**Tb927.3.2900 – eukaryotic translation initiation factor 2 subunit alpha, Trypanosoma brucei [Tb927.3.2900:mRNA-p1]**

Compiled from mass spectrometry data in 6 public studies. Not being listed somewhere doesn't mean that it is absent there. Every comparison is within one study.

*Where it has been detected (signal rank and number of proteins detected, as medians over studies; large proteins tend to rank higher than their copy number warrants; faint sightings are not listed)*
  cultured cells [rank 470 of 3700 (4 studies, 180 to 660)]
  bloodstream form [rank 690 of 3900 (1 study)]

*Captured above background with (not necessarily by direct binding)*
  anti-GFP pull-downs from cryomilled Trypanosoma brucei cells | TbVPS23 pull-down vs untagged control pull-down | 2.8x (n=2)